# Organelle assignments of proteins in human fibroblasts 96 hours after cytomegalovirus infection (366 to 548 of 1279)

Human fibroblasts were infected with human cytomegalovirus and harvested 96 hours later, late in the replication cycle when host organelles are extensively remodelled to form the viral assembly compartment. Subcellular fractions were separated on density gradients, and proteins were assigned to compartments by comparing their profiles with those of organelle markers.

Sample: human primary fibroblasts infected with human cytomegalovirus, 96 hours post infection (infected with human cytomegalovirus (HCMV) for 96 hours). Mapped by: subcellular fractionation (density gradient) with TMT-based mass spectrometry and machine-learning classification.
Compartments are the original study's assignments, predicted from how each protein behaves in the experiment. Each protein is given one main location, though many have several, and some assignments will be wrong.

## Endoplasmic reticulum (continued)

| Gene | Note |
| --- | --- |
| FDFT1 |  |
| FKBP10 |  |
| FKBP11 |  |
| FKBP7 |  |
| FKBP9 |  |
| FNDC3B |  |
| FSTL1 | UniProt gives secreted |
| GALNT1 | UniProt gives Golgi and secreted |
| GANAB |  |
| GDE1 | UniProt gives cell membrane and cytoplasmic vesicle membrane |
| GGCX |  |
| GOSR2 |  |
| GPAA1 |  |
| GPC1 | UniProt gives cell membrane and endosome |
| GPR180 |  |
| GPR89B | UniProt gives Golgi |
| GPX7 | UniProt gives secreted |
| GPX8 |  |
| GXYLT1 |  |
| H6PD |  |
| HLA-E | UniProt gives cell membrane and Golgi |
| HM13 |  |
| HMOX1 |  |
| HSD17B12 |  |
| HSP90B1 |  |
| HSPA13 |  |
| HSPA5 |  |
| HSPA6 |  |
| HSPG2 | UniProt gives secreted and extracellular space |
| HYOU1 |  |
| IGFBP4 | UniProt gives secreted |
| IGFBP7 | UniProt gives secreted |
| ILVBL |  |
| IST1 | UniProt gives cytoplasmic vesicle and cytoplasm |
| ITPRIP | UniProt gives cell membrane and nucleus |
| KDELR1 |  |
| LAMB1 | UniProt gives secreted and extracellular space |
| LAMB2 | UniProt gives secreted and extracellular space |
| LAMC1 | UniProt gives secreted and extracellular space |
| LAMTOR5 | UniProt gives lysosome and cytoplasm |
| LCLAT1 |  |
| LMAN1 |  |
| LMAN2 |  |
| LMF2 |  |
| LOXL2 |  |
| LPCAT1 |  |
| LRPAP1 |  |
| LSS |  |
| MAGT1 |  |
| MANBAL |  |
| MANF |  |
| MBLAC2 |  |
| MESD |  |
| MGAT2 | UniProt gives Golgi |
| MIA2 |  |
| MIA3 |  |
| MICA | UniProt gives cell membrane and cytoplasm |
| MLEC |  |
| MOGS |  |
| MOSPD1 |  |
| MOV10 | UniProt gives cytoplasm and p-body |
| MTDH |  |
| MYDGF |  |
| NCEH1 |  |
| NENF |  |
| NSDHL |  |
| NUCB1 | UniProt gives Golgi and cytoplasm |
| NUCB2 |  |
| ODR4 |  |
| ORMDL1 |  |
| P3H1 |  |
| P3H2 |  |
| P3H3 |  |
| P3H4 |  |
| P4HA1 |  |
| P4HA2 |  |
| P4HB |  |
| PANX1 |  |
| PBXIP1 | UniProt gives cytoplasm and cytoskeleton |
| PDIA3 |  |
| PDIA4 |  |
| PDIA5 |  |
| PDIA6 |  |
| PEBP1 | UniProt gives cytoplasm |
| PGRMC1 |  |
| PGRMC2 |  |
| PIGS |  |
| PIGT |  |
| PLOD1 |  |
| PLOD2 |  |
| PLOD3 |  |
| POFUT1 |  |
| POFUT2 |  |
| POGLUT1 |  |
| POGLUT2 |  |
| POGLUT3 |  |
| PON2 |  |
| POR |  |
| PPIB |  |
| PPIC | UniProt gives cytoplasm |
| PRDX4 |  |
| PRKCSH |  |
| PRXL2A | UniProt gives cytoplasm and secreted |
| PTTG1IP |  |
| PXDN |  |
| QPCTL | UniProt gives Golgi |
| QSOX1 | UniProt gives Golgi and secreted |
| RAB10 |  |
| RAB12 | UniProt gives recycling endosome membrane and lysosome |
| RAB2A |  |
| RAB9A |  |
| RABL3 |  |
| RAN | UniProt gives nucleus and cytoplasm |
| RCN1 |  |
| RCN2 |  |
| RCN3 |  |
| RDH11 |  |
| RDH14 |  |
| RER1 | UniProt gives Golgi |
| RETSAT |  |
| RNF170 |  |
| RPN1 |  |
| RPN2 |  |
| RPS10 | UniProt gives cytoplasm and nucleus |
| RTN1 |  |
| SACM1L |  |
| SCAMP1 | UniProt gives Golgi and recycling endosome membrane |
| SDF2 | UniProt gives secreted |
| SDF2L1 |  |
| SEC11A |  |
| SEC61A1 |  |
| SEC62 |  |
| SEC63 |  |
| SEL1L |  |
| SELENOF |  |
| SELENOM |  |
| SERPINH1 |  |
| SIGMAR1 |  |
| SIL1 |  |
| SLC30A7 |  |
| SLC33A1 |  |
| SLC38A10 |  |
| SLC39A14 | UniProt gives cell membrane and apical cell membrane |
| SLMAP |  |
| SOAT1 |  |
| SOD1 | UniProt gives cytoplasm and nucleus |
| SPARC | UniProt gives secreted and extracellular space |
| SPCS1 |  |
| SPCS2 |  |
| SPCS3 |  |
| SPNS1 | UniProt gives lysosome and mitochondrion |
| SPTLC1 |  |
| SPTLC2 |  |
| SSR1 |  |
| SSR3 |  |
| SSR4 |  |
| STIM1 |  |
| STT3A |  |
| STT3B |  |
| SUMF1 |  |
| SUMF2 |  |
| SURF4 |  |
| SYVN1 |  |
| TAPBP |  |
| TBXAS1 |  |
| TECR |  |
| TICAM2 |  |
| TIMP1 | UniProt gives secreted |
| TIMP2 | UniProt gives secreted |
| TMED1 |  |
| TMED10 |  |
| TMED2 |  |
| TMED3 |  |
| TMED5 |  |
| TMED9 |  |
| TMEM161A |  |
| TMEM181 |  |
| TMEM245 |  |
| TMEM43 |  |
| TMEM97 |  |
| TMTC3 |  |
| TMX1 |  |
| TMX2 |  |